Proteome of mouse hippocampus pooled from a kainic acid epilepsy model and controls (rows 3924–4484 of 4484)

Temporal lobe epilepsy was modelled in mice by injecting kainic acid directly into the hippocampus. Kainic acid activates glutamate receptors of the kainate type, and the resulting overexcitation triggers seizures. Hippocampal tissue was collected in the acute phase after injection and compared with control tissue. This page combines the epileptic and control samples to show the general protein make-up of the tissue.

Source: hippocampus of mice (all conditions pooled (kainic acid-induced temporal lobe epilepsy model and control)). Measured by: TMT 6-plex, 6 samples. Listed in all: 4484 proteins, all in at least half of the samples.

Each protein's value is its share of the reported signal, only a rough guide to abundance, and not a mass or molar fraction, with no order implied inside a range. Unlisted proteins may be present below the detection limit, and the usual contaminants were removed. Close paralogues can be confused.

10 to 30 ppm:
- Abca9 – ATP-binding cassette sub-family A member 9
- Adgra1 – Adhesion G protein-coupled receptor A1
- Afg1l – AFG1-like ATPase
- Aftph – Aftiphilin
- Aimp2 – Aminoacyl tRNA synthase complex-interacting multifunctional protein 2
- Ajap1 – Adherens junction-associated protein 1
- Akap8 – A-kinase anchor protein 8
- Aldh1a2 – Retinal dehydrogenase 2
- Alg1 – Chitobiosyldiphosphodolichol beta-mannosyltransferase
- Amigo1 – Amphoterin-induced protein 1
- Anapc4 – Anaphase-promoting complex subunit 4
- Angel2 – Protein angel homolog 2
- Ankrd17 – Ankyrin repeat domain-containing protein 17
- Ankrd46 – Ankyrin repeat domain-containing protein 46
- Ap3m1 – AP-3 complex subunit mu-1
- Apom – Apolipoprotein M
- Arap1 – Arf-GAP with Rho-GAP domain, ANK repeat and PH domain-containing protein 1
- Arc – Activity-regulated cytoskeleton-associated protein
- Arhgap33 – Rho GTPase-activating protein 33
- Arl5a/Arl5b – ADP-ribosylation factor-like protein 5A
- Arpp21 – cAMP-regulated phosphoprotein 21
- Atp12a – Potassium-transporting ATPase alpha chain 2
- Bcas2 – Pre-mRNA-splicing factor SPF27
- Bgn – Biglycan
- Bod1l – Biorientation of chromosomes in cell division protein 1-like 1
- Borcs7 – BLOC-1-related complex subunit 7
- Btf3 – Transcription factor BTF3
- C2cd4c – C2 calcium-dependent domain-containing protein 4C
- C9 – Complement component C9
- Camlg – Guided entry of tail-anchored proteins factor CAMLG
- Caskin2 – Caskin-2
- Casp3 – Caspase-3
- Cast – Calpastatin
- Ccdc124 – Coiled-coil domain-containing protein 124
- Ccdc127 – Coiled-coil domain-containing protein 127
- Cd38 – ADP-ribosyl cyclase/cyclic ADP-ribose hydrolase 1
- Cdk17 – Cyclin-dependent kinase 17
- Cert1 – Ceramide transfer protein
- Cfap36 – Cilia- and flagella-associated protein 36
- Cfap418 – Cilia- and flagella-associated protein 418
- Cfb – Complement factor B
- Chdh – Choline dehydrogenase, mitochondrial
- Chn2 – Beta-chimaerin
- Ciao1 – Probable cytosolic iron-sulfur protein assembly protein CIAO1
- Cmc1 – COX assembly mitochondrial protein homolog
- Cmip – C-Maf-inducing protein
- Cnot4 – CCR4-NOT transcription complex subunit 4
- Cnpy4 – Protein canopy homolog 4
- Cog1 – Conserved oligomeric Golgi complex subunit 1
- Cog3 – Conserved oligomeric Golgi complex subunit 3
- Col6a2 – Collagen alpha-2(VI) chain
- Commd2 – COMM domain-containing protein 2
- Cope – Coatomer subunit epsilon
- Cox15 – Heme A synthase COX15
- Cpne3 – Copine-3
- Crip1 – Cysteine-rich protein 1
- Csk – Tyrosine-protein kinase CSK
- Csnk1a1 – Casein kinase I isoform alpha
- Cstf1 – Cleavage stimulation factor subunit 1
- Ctps2 – CTP synthase 2
- Cttnbp2nl – CTTNBP2 N-terminal-like protein
- Cux1 – Homeobox protein cut-like 1
- Cwf19l1 – CWF19-like protein 1
- Cxadr – Coxsackievirus and adenovirus receptor homolog
- Cyp51a1 – Lanosterol 14-alpha demethylase
- Dcaf11 – DDB1- and CUL4-associated factor 11
- Dennd11 – DENN domain-containing protein 11
- Diablo – Diablo IAP-binding mitochondrial protein
- Dnajc3 – DnaJ homolog subfamily C member 3
- Dpp9 – Dipeptidyl peptidase 9
- Dvl3/Dvl2/Dvl1 – Segment polarity protein dishevelled homolog DVL-3
- Dym – Dymeclin
- Dynll1 – Dynein light chain 1, cytoplasmic
- Eef1akmt1 – EEF1A lysine methyltransferase 1
- Eif2b1 – Translation initiation factor eIF2B subunit alpha
- Emc8 – ER membrane protein complex subunit 8
- Eno3 – Beta-enolase
- Entpd1 – Ectonucleoside triphosphate diphosphohydrolase 1
- Ermp1 – Endoplasmic reticulum metallopeptidase 1
- Evi5 – Ecotropic viral integration site 5 protein
- Fam81a – Protein FAM81A
- Fbxl17 – F-box/LRR-repeat protein 17
- Fbxw11/Btrc – F-box/WD repeat-containing protein 11
- Fermt3 – Fermitin family homolog 3
- Fgf12 – Fibroblast growth factor 12
- Flywch1 – FLYWCH-type zinc finger-containing protein 1
- Foxred1 – FAD-dependent oxidoreductase domain-containing protein 1
- Fuom – Fucose mutarotase
- Fxyd6 – FXYD domain-containing ion transport regulator 6
- Gabrb3 – Gamma-aminobutyric acid receptor subunit beta-3
- Garnl3 – GTPase-activating Rap/Ran-GAP domain-like protein 3
- Gbp2 – Guanylate-binding protein 2
- Get4 – Golgi to ER traffic protein 4 homolog
- Gigyf1 – GRB10-interacting GYF protein 1
- Gjb6 – Gap junction beta-6 protein
- Golm2 – Protein GOLM2
- Gpr89 – Golgi pH regulator
- Gprin3 – G protein-regulated inducer of neurite outgrowth 3
- Gpt2 – Alanine aminotransferase 2
- Grip1 – Glutamate receptor-interacting protein 1
- H2-K1/H2-D1 – H-2 class I histocompatibility antigen, K-B alpha chain
- Hacl1 – 2-hydroxyacyl-CoA lyase 1
- Hccs – Holocytochrome c-type synthase
- Hm13 – Signal peptide peptidase
- Ift22 – Intraflagellar transport protein 22 homolog
- Ik – Protein Red
- Il1rap – Interleukin-1 receptor accessory protein
- Il22ra1 – Interleukin-22 receptor subunit alpha-1
- Inpp5k – Inositol polyphosphate 5-phosphatase K
- Iqgap2 – Ras GTPase-activating-like protein IQGAP2
- Irgm1 – Immunity-related GTPase family M protein 1
- Isyna1 – Inositol-3-phosphate synthase 1
- Itgam – Integrin alpha-M
- Itgb5 – Integrin beta-5
- Jagn1 – Protein jagunal homolog 1
- Kank4 – KN motif and ankyrin repeat domain-containing protein 4
- Kcnh2/Kcnh7 – Voltage-gated inwardly rectifying potassium channel KCNH2
- Kcnj16 – Inward rectifier potassium channel 16
- Kit – Mast/stem cell growth factor receptor Kit
- Kyat1 – Kynurenine--oxoglutarate transaminase 1
- Lmtk3 – Serine/threonine-protein kinase LMTK3
- Lpcat1 – Lysophosphatidylcholine acyltransferase 1
- Lsg1 – Large subunit GTPase 1 homolog
- Lsm12 – Protein LSM12
- Lyn – Tyrosine-protein kinase Lyn
- Lyplal1 – Lysophospholipase-like protein 1
- Lzic – Protein LZIC
- Map9 – Microtubule-associated protein 9
- Mapk8ip1 – C-Jun-amino-terminal kinase-interacting protein 1
- Mboat2 – Membrane-bound glycerophospholipid O-acyltransferase 2
- Mcat – Malonyl-CoA-acyl carrier protein transacylase, mitochondrial
- Miga2 – Mitoguardin 2
- Mob1a/Mob1b – MOB kinase activator 1A
- Mrpl1 – Large ribosomal subunit protein uL1m
- Mrpl19 – Large ribosomal subunit protein bL19m
- Mrpl41 – Large ribosomal subunit protein mL41
- Mrps11 – Small ribosomal subunit protein uS11m
- Mtcl1 – Microtubule cross-linking factor 1
- Mtif2 – Translation initiation factor IF-2, mitochondrial
- Mtmr3 – Phosphatidylinositol-3,5-bisphosphate 3-phosphatase MTMR3
- Mtmr6 – Phosphatidylinositol-3,5-bisphosphate 3-phosphatase MTMR6
- Myo1e/Myo1f – Unconventional myosin-Ie
- Napepld – N-acyl-phosphatidylethanolamine-hydrolyzing phospholipase D
- Nek4 – Serine/threonine-protein kinase Nek4
- Nell2 – Protein kinase C-binding protein NELL2
- Ngb – Neuroglobin
- Nherf2 – Na(+)/H(+) exchange regulatory cofactor NHE-RF2
- Npepl1 – Probable aminopeptidase NPEPL1
- Nras – GTPase NRas
- Nrp1 – Neuropilin-1
- Nrp2 – Neuropilin-2
- Nsg1 – Neuronal vesicle trafficking-associated protein 1
- Nt5c3b – 7-methylguanosine phosphate-specific 5'-nucleotidase
- Nudcd2 – NudC domain-containing protein 2
- Nup133 – Nuclear pore complex protein Nup133
- Nup188 – Nucleoporin NUP188
- Nup54 – Nuclear pore complex protein Nup54
- Ogfod1 – Prolyl 3-hydroxylase OGFOD1
- Optn – Optineurin
- Osbp2 – Oxysterol-binding protein 2
- P33monox – Putative monooxygenase p33MONOX
- Pars2 – Probable proline--tRNA ligase, mitochondrial
- Parva – Alpha-parvin
- Pde12 – 2',5'-phosphodiesterase 12
- Pde8a – High affinity cAMP-specific and IBMX-insensitive 3',5'-cyclic phosphodiesterase 8A
- Pdlim7 – PDZ and LIM domain protein 7
- Pdzd8 – PDZ domain-containing protein 8
- Pgam2 – Phosphoglycerate mutase 2
- Phaf1 – Phagosome assembly factor 1
- Phyhd1 – Phytanoyl-CoA dioxygenase domain-containing protein 1
- Pip5k1a – Phosphatidylinositol 4-phosphate 5-kinase type-1 alpha
- Plbd2 – Putative phospholipase B-like 2
- Plekha6 – Pleckstrin homology domain-containing family A member 6
- Pnpla6 – Patatin-like phospholipase domain-containing protein 6
- Polr2c – DNA-directed RNA polymerase II subunit RPB3
- Ppcdc – Phosphopantothenoylcysteine decarboxylase
- Ppih – Peptidyl-prolyl cis-trans isomerase H
- Ppil4 – Peptidyl-prolyl cis-trans isomerase-like 4
- Pptc7 – Protein phosphatase PTC7 homolog
- Prkag2 – 5'-AMP-activated protein kinase subunit gamma-2
- Prkra – Interferon-inducible double-stranded RNA-dependent protein kinase activator A
- Prp4k – Serine/threonine-protein kinase PRP4 homolog
- Ptgfrn – Prostaglandin F2 receptor negative regulator
- Ptpn3 – Tyrosine-protein phosphatase non-receptor type 3
- Ptpre – Receptor-type tyrosine-protein phosphatase epsilon
- Q91WE4 – UPF0729 protein C18orf32 homolog
- Q9CYS6 – Uncharacterized protein C2orf72 homolog
- Rab33b – Ras-related protein Rab-33B
- Rabl3 – Rab-like protein 3
- Rilpl1 – RILP-like protein 1
- Rimoc1 – RAB7A-interacting MON1-CCZ1 complex subunit 1
- Rims2 – Regulating synaptic membrane exocytosis protein 2
- Rnf11 – RING finger protein 11
- Rnf213 – E3 ubiquitin-protein ligase RNF213
- Rnf25 – E3 ubiquitin-protein ligase RNF25
- Rprd1b – Regulation of nuclear pre-mRNA domain-containing protein 1B
- Rps6kb1 – Ribosomal protein S6 kinase beta-1
- Rragc – Ras-related GTP-binding protein C
- RtcA – RNA 3'-terminal phosphate cyclase
- Rufy1 – RUN and FYVE domain-containing protein 1
- S1pr1 – Sphingosine 1-phosphate receptor 1
- Scfd2 – Sec1 family domain-containing protein 2
- Scn8a – Sodium channel protein type 8 subunit alpha
- Scpep1 – Retinoid-inducible serine carboxypeptidase
- Scyl2 – SCY1-like protein 2
- Sdk2 – Protein sidekick-2
- Serinc5 – Serine incorporator 5
- Serpine2 – Glia-derived nexin
- Sf3b5 – Splicing factor 3B subunit 5
- Sfr1 – Swi5-dependent recombination DNA repair protein 1 homolog
- Sh2d5 – SH2 domain-containing protein 5
- Shisa9 – Protein shisa-9
- Slc12a9 – Solute carrier family 12 member 9
- Slc18a2 – Synaptic vesicular amine transporter
- Slc38a3 – Sodium-coupled neutral amino acid transporter 3
- Slc43a2 – Large neutral amino acids transporter small subunit 4
- Slc7a1 – High affinity cationic amino acid transporter 1
- Slc7a11 – Cystine/glutamate transporter
- Smap – Small acidic protein
- Smarca4 – SWI/SNF-related matrix-associated actin-dependent regulator of chromatin subfamily A member 4
- Smarcd1 – SWI/SNF-related matrix-associated actin-dependent regulator of chromatin subfamily D member 1
- Smpd4 – Sphingomyelin phosphodiesterase 4
- Snap23 – Synaptosomal-associated protein 23
- Sntb1 – Beta-1-syntrophin
- Snx17 – Sorting nexin-17
- Sorcs1 – VPS10 domain-containing receptor SorCS1
- Spats2 – Spermatogenesis-associated serine-rich protein 2
- Srsf10 – Serine/arginine-rich splicing factor 10
- Ssu72 – RNA polymerase II subunit A C-terminal domain phosphatase SSU72
- Stard9 – StAR-related lipid transfer protein 9
- Ston2 – Stonin-2
- Strip2 – Striatin-interacting proteins 2
- Supt6h – Transcription elongation factor SPT6
- Surf4 – Surfeit locus protein 4
- Sypl1 – Synaptophysin-like protein 1
- Tab1 – TGF-beta-activated kinase 1 and MAP3K7-binding protein 1
- Taco1 – Translational activator of cytochrome c oxidase 1
- Tamm41 – Phosphatidate cytidylyltransferase, mitochondrial
- Taok2 – Serine/threonine-protein kinase TAO2
- Tbc1d9b – TBC1 domain family member 9B
- Thoc2 – THO complex subunit 2
- Tiam1 – Rho guanine nucleotide exchange factor TIAM1
- Tkfc – Triokinase/FMN cyclase
- Tmeff2 – Tomoregulin-2
- Tmem132e – Transmembrane protein 132E
- Tmem230 – Transmembrane protein 230
- Tmem240 – Transmembrane protein 240
- Tnnt3 – Troponin T, fast skeletal muscle
- Tprkb – EKC/KEOPS complex subunit Tprkb
- Trappc5 – Trafficking protein particle complex subunit 5
- Trmt11 – tRNA (guanine(10)-N(2))-methyltransferase TRMT11
- Tsr2 – Pre-rRNA-processing protein TSR2 homolog
- Tyro3 – Tyrosine-protein kinase receptor TYRO3
- U2af1 – Splicing factor U2AF 35 kDa subunit
- U2surp – U2 snRNP-associated SURP motif-containing protein
- Uap1l1 – UDP-N-acetylhexosamine pyrophosphorylase-like protein 1
- Ube2d2/Ube2d3 – Ubiquitin-conjugating enzyme E2 D2
- Ube2f – NEDD8-conjugating enzyme UBE2F
- Ube2g2 – Ubiquitin-conjugating enzyme E2 G2
- Ube3b – Ubiquitin-protein ligase E3B
- Ubfd1 – Ubiquitin domain-containing protein UBFD1
- Unc80 – Protein unc-80 homolog
- Uqcc1 – Ubiquinol-cytochrome c reductase complex assembly factor 1
- Uros – Uroporphyrinogen-III synthase
- Use1 – Vesicle transport protein USE1
- Usp24 – Ubiquitin carboxyl-terminal hydrolase 24
- Usp30 – Ubiquitin carboxyl-terminal hydrolase 30
- Usp39 – Ubiquitin carboxyl-terminal hydrolase 39
- Vldlr – Very low-density lipoprotein receptor
- Vps26c – Vacuolar protein sorting-associated protein 26C
- Wars2 – Tryptophan--tRNA ligase, mitochondrial
- Wdr11 – WD repeat-containing protein 11
- Wdr70 – WD repeat-containing protein 70
- Wrnip1 – ATPase WRNIP1
- Wtap – Pre-mRNA-splicing regulator WTAP
- Xpnpep3 – Xaa-Pro aminopeptidase 3
- Xpo4 – Exportin-4
- Zer1 – Protein zer-1 homolog
- Znf207 – BUB3-interacting and GLEBS motif-containing protein ZNF207
- Znf326 – DBIRD complex subunit ZNF326
- Zswim8 – Zinc finger SWIM domain-containing protein 8

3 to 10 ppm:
- Abhd4 – (Lyso)-N-acylphosphatidylethanolamine lipase
- Adam10 – Disintegrin and metalloproteinase domain-containing protein 10
- Adck1 – AarF domain-containing protein kinase 1
- Adhfe1 – Hydroxyacid-oxoacid transhydrogenase, mitochondrial
- Adpgk – ADP-dependent glucokinase
- Agtpbp1 – Cytosolic carboxypeptidase 1
- Aktip – AKT-interacting protein
- Alg5 – Dolichyl-phosphate beta-glucosyltransferase
- Arih2 – E3 ubiquitin-protein ligase ARIH2
- Arl1 – ADP-ribosylation factor-like protein 1
- Arxes2/Arxes1 – Adipocyte-related X-chromosome expressed sequence 2
- Atg13 – Autophagy-related protein 13
- Atrx – Transcriptional regulator ATRX
- Baz1b – Tyrosine-protein kinase BAZ1B
- Bin2 – Bridging integrator 2
- Brinp3 – BMP/retinoic acid-inducible neural-specific protein 3
- Cacnb3 – Voltage-dependent L-type calcium channel subunit beta-3
- Cbln3 – Cerebellin-3
- Cdc16 – Cell division cycle protein 16 homolog
- Cdk16 – Cyclin-dependent kinase 16
- Cdkl5 – Cyclin-dependent kinase-like 5
- Cenpe – Centromere-associated protein E
- Chac2 – Putative glutathione-specific gamma-glutamylcyclotransferase 2
- Chchd2 – Coiled-coil-helix-coiled-coil-helix domain-containing protein 2
- Clcn6 – H(+)/Cl(-) exchange transporter 6
- Clic6 – Chloride intracellular channel protein 6
- Cnot9 – CCR4-NOT transcription complex subunit 9
- Cog5 – Conserved oligomeric Golgi complex subunit 5
- Commd7 – COMM domain-containing protein 7
- Coq3 – Ubiquinone biosynthesis O-methyltransferase, mitochondrial
- Cpsf1 – Cleavage and polyadenylation specificity factor subunit 1
- Crot – Peroxisomal carnitine O-octanoyltransferase
- Cspg4 – Chondroitin sulfate proteoglycan 4
- Ctif – CBP80/20-dependent translation initiation factor
- Ctnna3 – Catenin alpha-3
- Ctr9 – RNA polymerase-associated protein CTR9 homolog
- Ctsf – Cathepsin F
- Ctu2 – Cytoplasmic tRNA 2-thiolation protein 2
- Cul4a – Cullin-4A
- Cul9 – Cullin-9
- Dap – Death-associated protein 1
- Dapk3 – Death-associated protein kinase 3
- Dennd4b – DENN domain-containing protein 4B
- Dgkg – Diacylglycerol kinase gamma
- Dhx57 – Putative ATP-dependent RNA helicase DHX57
- Dner – Delta and Notch-like epidermal growth factor-related receptor
- Dus3l – tRNA-dihydrouridine(47) synthase [NAD(P)(+)]-like
- Dzank1 – Double zinc ribbon and ankyrin repeat-containing protein 1
- Elac2 – Zinc phosphodiesterase ELAC protein 2
- Enpp1 – Ectonucleotide pyrophosphatase/phosphodiesterase family member 1
- Eogt – EGF domain-specific O-linked N-acetylglucosamine transferase
- Epg5 – Ectopic P granules protein 5 homolog
- Epha5 – Ephrin type-A receptor 5
- Ephb1 – Ephrin type-B receptor 1
- Fads2 – Acyl-CoA 6-desaturase
- Faf1 – FAS-associated factor 1
- Fbxo3 – F-box only protein 3
- Fbxo44 – F-box only protein 44
- Fgfr1op2 – FGFR1 oncogene partner 2 homolog
- Fkbp1b – Peptidyl-prolyl cis-trans isomerase FKBP1B
- Flnc – Filamin-C
- Fmod – Fibromodulin
- Gabra6 – Gamma-aminobutyric acid receptor subunit alpha-6
- Gabrb1 – Gamma-aminobutyric acid receptor subunit beta-1
- Gale – UDP-glucose 4-epimerase
- Galm – Galactose mutarotase
- Galnt2 – Polypeptide N-acetylgalactosaminyltransferase 2
- Galt – Galactose-1-phosphate uridylyltransferase
- Gamt – Guanidinoacetate N-methyltransferase
- Gfod1 – Glucose-fructose oxidoreductase domain-containing protein 1
- Gga1 – ADP-ribosylation factor-binding protein GGA1
- Gga2 – ADP-ribosylation factor-binding protein GGA2
- Git2 – ARF GTPase-activating protein GIT2
- Gm2a – Ganglioside GM2 activator
- Golga1 – Golgin subfamily A member 1
- Gosr1 – Golgi SNAP receptor complex member 1
- Gprc5b – G-protein coupled receptor family C group 5 member B
- Grid2ip – Delphilin
- Gtf2f1 – General transcription factor IIF subunit 1
- Gyg1 – Glycogenin-1
- H1-5 – Histone H1.5
- H2-Q10 – H-2 class I histocompatibility antigen, Q10 alpha chain
- Hacd2 – Very-long-chain (3R)-3-hydroxyacyl-CoA dehydratase 2
- Hbs1l – HBS1-like protein
- Hebp2 – Heme-binding protein 2
- Hid1 – Protein HID1
- Hspb1 – Heat shock protein beta-1
- Hykk – Hydroxylysine kinase
- Ighg1 – Ig gamma-1 chain C region secreted form
- Ikbkg – NF-kappa-B essential modulator
- Il1rapl1 – Interleukin-1 receptor accessory protein-like 1
- Inmt – Indolethylamine N-methyltransferase
- Insr – Insulin receptor
- Ip6k1 – Inositol hexakisphosphate kinase 1
- Itga7 – Integrin alpha-7
- Jak1 – Tyrosine-protein kinase JAK1
- Jam2 – Junctional adhesion molecule B
- Kcnj3 – G protein-activated inward rectifier potassium channel 1
- Kdm1a – Lysine-specific histone demethylase 1A
- Kif21b – Kinesin-like protein KIF21B
- Klhdc2 – Kelch domain-containing protein 2
- Kndc1 – Kinase non-catalytic C-lobe domain-containing protein 1
- Lama4 – Laminin subunit alpha-4
- Lhb – Lutropin subunit beta
- Lifr – Leukemia inhibitory factor receptor
- Lpcat4 – Lysophospholipid acyltransferase LPCAT4
- Lrfn5 – Leucine-rich repeat and fibronectin type-III domain-containing protein 5
- Lrrc14 – Leucine-rich repeat-containing protein 14
- Lrrc20 – Leucine-rich repeat-containing protein 20
- Lysmd1 – LysM and putative peptidoglycan-binding domain-containing protein 1
- Lzts1 – Leucine zipper putative tumor suppressor 1
- Maip1 – m-AAA protease-interacting protein 1, mitochondrial
- Map4k2 – Mitogen-activated protein kinase kinase kinase kinase 2
- Mb21d2 – Nucleotidyltransferase MB21D2
- Mical1 – [F-actin]-monooxygenase MICAL1
- Mrpl13 – Large ribosomal subunit protein uL13m
- Mrpl4 – Large ribosomal subunit protein uL4m
- Mrpl44 – Large ribosomal subunit protein mL44
- Mrps30 – Large ribosomal subunit protein mL65
- Mrps7 – Small ribosomal subunit protein uS7m
- Mtr – Methionine synthase
- Mybbp1a – Myb-binding protein 1A
- Myl12b – Myosin regulatory light chain 12B
- Myl4 – Myosin light chain 4
- Myo9a – Unconventional myosin-IXa
- Nelfcd – Negative elongation factor D
- Niban2 – Protein Niban 2
- Nop2 – 28S rRNA (cytosine-C(5))-methyltransferase
- Nprl3 – GATOR1 complex protein NPRL3
- Nptx2 – Neuronal pentraxin-2
- Nr2f1/Nr2f2 – COUP transcription factor 1
- Nsdhl – Sterol-4-alpha-carboxylate 3-dehydrogenase, decarboxylating
- Nubp1 – Cytosolic Fe-S cluster assembly factor NUBP1
- Nubpl – Iron-sulfur cluster transfer protein NUBPL
- Nudcd3 – NudC domain-containing protein 3
- Nudt16l1 – Tudor-interacting repair regulator protein
- Nudt18 – 8-oxo-dGDP phosphatase NUDT18
- Nup160 – Nuclear pore complex protein Nup160
- Nwd2 – NACHT and WD repeat domain-containing protein 2
- Nxf1 – Nuclear RNA export factor 1
- Nxn – Nucleoredoxin
- P01747 – Ig heavy chain V region 36-65
- Paox – Peroxisomal N(1)-acetyl-spermine/spermidine oxidase
- Pcp2 – Purkinje cell protein 2
- Pde8b – High affinity cAMP-specific and IBMX-insensitive 3',5'-cyclic phosphodiesterase 8B
- Pds5a – Sister chromatid cohesion protein PDS5 homolog A
- Phkg1 – Phosphorylase b kinase gamma catalytic chain, skeletal muscle/heart isoform
- Pigk – GPI-anchor transamidase
- Pigs – GPI-anchor transamidase component PIGS
- Pja2 – E3 ubiquitin-protein ligase Praja-2
- Plekhg5 – Pleckstrin homology domain-containing family G member 5
- Podxl2 – Podocalyxin-like protein 2
- Pofut2 – GDP-fucose protein O-fucosyltransferase 2
- Polr2d – DNA-directed RNA polymerase II subunit RPB4
- Pomc – Pro-opiomelanocortin
- Ppig – Peptidyl-prolyl cis-trans isomerase G
- Ppip5k1 – Inositol hexakisphosphate and diphosphoinositol-pentakisphosphate kinase 1
- Ppp1r10 – Serine/threonine-protein phosphatase 1 regulatory subunit 10
- Ppp1r12b – Protein phosphatase 1 regulatory subunit 12B
- Ppp1r16b – Protein phosphatase 1 regulatory inhibitor subunit 16B
- Ppp1r8 – Nuclear inhibitor of protein phosphatase 1
- Ppp2r2c – Serine/threonine-protein phosphatase 2A 55 kDa regulatory subunit B gamma isoform
- Ppp4r3a – Serine/threonine-protein phosphatase 4 regulatory subunit 3A
- Prcp – Lysosomal Pro-X carboxypeptidase
- Prelp – Prolargin
- Prrc2a – Protein PRRC2A
- Psrc1 – Proline/serine-rich coiled-coil protein 1
- Pter – N-acetyltaurine hydrolase
- Ptpn2 – Tyrosine-protein phosphatase non-receptor type 2
- Ptprt – Receptor-type tyrosine-protein phosphatase T
- Pycard – Apoptosis-associated speck-like protein containing a CARD
- Q9CYI0 – Protein Njmu-R1
- Rab11fip2 – Rab11 family-interacting protein 2
- Rab15 – Ras-related protein Rab-15
- Rab30 – Ras-related protein Rab-30
- Rabepk – Rab9 effector protein with kelch motifs
- Rap2c – Ras-related protein Rap-2c
- Rbm15 – RNA-binding protein 15
- Rell2 – RELT-like protein 2
- Rgs12 – Regulator of G-protein signaling 12
- Rgs3 – Regulator of G-protein signaling 3
- Rictor – Rapamycin-insensitive companion of mTOR
- Rlbp1 – Retinaldehyde-binding protein 1
- Rmc1 – Regulator of MON1-CCZ1 complex
- Rmnd5a – E3 ubiquitin-protein ligase RMND5A
- Rnf31 – E3 ubiquitin-protein ligase RNF31
- Rpap3 – RNA polymerase II-associated protein 3
- Rpp30 – Ribonuclease P protein subunit p30
- Rprd2 – Regulation of nuclear pre-mRNA domain-containing protein 2
- Rps6ka3 – Ribosomal protein S6 kinase alpha-3
- Saraf – Store-operated calcium entry-associated regulatory factor
- Scamp2 – Secretory carrier-associated membrane protein 2
- Scn3b – Sodium channel regulatory subunit beta-3
- Scoc – Short coiled-coil protein
- Sdf4 – 45 kDa calcium-binding protein
- Sec23b – Protein transport protein Sec23B
- Sec63 – Translocation protein SEC63 homolog
- Serac1 – Protein SERAC1
- Shc3 – SHC-transforming protein 3
- Slitrk5/Slitrk6 – SLIT and NTRK-like protein 5
- Sltm – SAFB-like transcription modulator
- Smad9/Smad3/Smad5/… – Mothers against decapentaplegic homolog 9
- Smchd1 – Structural maintenance of chromosomes flexible hinge domain-containing protein 1
- Smg1 – Serine/threonine-protein kinase SMG1
- Snrpb2 – U2 small nuclear ribonucleoprotein B''
- Snw1 – SNW domain-containing protein 1
- Snx15 – Sorting nexin-15
- Sod3 – Extracellular superoxide dismutase [Cu-Zn]
- Spred1 – Sprouty-related, EVH1 domain-containing protein 1
- Ssr1 – Translocon-associated protein subunit alpha
- Stambp – STAM-binding protein
- Stk4 – Serine/threonine-protein kinase 4
- Stmn2 – Stathmin-2
- Stom – Stomatin
- Strip1 – Striatin-interacting protein 1
- Stx17 – Syntaxin-17
- Sympk – Symplekin
- Tango2 – Transport and Golgi organization 2 homolog
- Tatdn1 – Deoxyribonuclease TATDN1
- Tbc1d22a – TBC1 domain family member 22A
- Tenm3 – Teneurin-3
- Tgfbrap1 – Transforming growth factor-beta receptor-associated protein 1
- Thoc6 – THO complex subunit 6 homolog
- Tnrc6b – Trinucleotide repeat-containing gene 6B protein
- Tpk1 – Thiamine pyrophosphokinase 1
- Trappc4 – Trafficking protein particle complex subunit 4
- Trim33/Trim24 – E3 ubiquitin-protein ligase TRIM33
- Trrap – Transformation/transcription domain-associated protein
- Ube2h – Ubiquitin-conjugating enzyme E2 H
- Ube4b – Ubiquitin conjugation factor E4 B
- Ubtd2 – Ubiquitin domain-containing protein 2
- Ubxn4 – UBX domain-containing protein 4
- Ugt8 – 2-hydroxyacylsphingosine 1-beta-galactosyltransferase
- Unc5a – Netrin receptor UNC5A
- Urm1 – Ubiquitin-related modifier 1
- Usp33 – Ubiquitin carboxyl-terminal hydrolase 33
- Vac14 – Protein VAC14 homolog
- Vps37b – Vacuolar protein sorting-associated protein 37B
- Vps39 – Vam6/Vps39-like protein
- Washc4 – WASH complex subunit 4
- Wdr35 – WD repeat-containing protein 35
- Wdr45b – WD repeat domain phosphoinositide-interacting protein 3
- Wdr6 – tRNA (34-2'-O)-methyltransferase regulator WDR6
- Wwc1 – Protein KIBRA
- Xrn1 – 5'-3' exoribonuclease 1
- Yipf3 – Protein YIPF3
- Yme1l1 – ATP-dependent zinc metalloprotease YME1L1
- Znfx1 – NFX1-type zinc finger-containing protein 1
- Zranb2 – Zinc finger Ran-binding domain-containing protein 2

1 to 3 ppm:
- Ca3 – Carbonic anhydrase 3
- Commd3 – COMM domain-containing protein 3
- Daglb – Diacylglycerol lipase-beta
- Doc2a – Double C2-like domain-containing protein alpha
- Dync2h1 – Cytoplasmic dynein 2 heavy chain 1
- Gatb – Glutamyl-tRNA(Gln) amidotransferase subunit B, mitochondrial
- Gspt2 – Eukaryotic peptide chain release factor GTP-binding subunit ERF3B
- Lamtor2 – Ragulator complex protein LAMTOR2
- Lrrc40 – Leucine-rich repeat-containing protein 40
- Mkln1 – Muskelin
- Mon1b – Vacuolar fusion protein MON1 homolog B
- Mrpl9 – Large ribosomal subunit protein bL9m
- Olig2 – Oligodendrocyte transcription factor 2
- Pcif1 – mRNA (2'-O-methyladenosine-N(6)-)-methyltransferase
- Pcmtd1 – Protein-L-isoaspartate O-methyltransferase domain-containing protein 1
- Pla2g6 – 85/88 kDa calcium-independent phospholipase A2
- Plekhb1 – Pleckstrin homology domain-containing family B member 1
- Ptpdc1 – Protein tyrosine phosphatase domain-containing protein 1
- Rab22a – Ras-related protein Rab-22A
- Rasa2 – Ras GTPase-activating protein 2
- Rdh13 – Retinol dehydrogenase 13
- Rims4 – Regulating synaptic membrane exocytosis protein 4
- Rundc3b – RUN domain-containing protein 3B
- Stard3 – StAR-related lipid transfer protein 3
- Strada – STE20-related kinase adapter protein alpha
- Stx8 – Syntaxin-8
- Surf1 – Surfeit locus protein 1
- Syt6 – Synaptotagmin-6
- Ubr2 – E3 ubiquitin-protein ligase UBR2

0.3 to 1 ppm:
- Otud7b – OTU domain-containing protein 7B
- Wdr12 – Ribosome biogenesis protein WDR12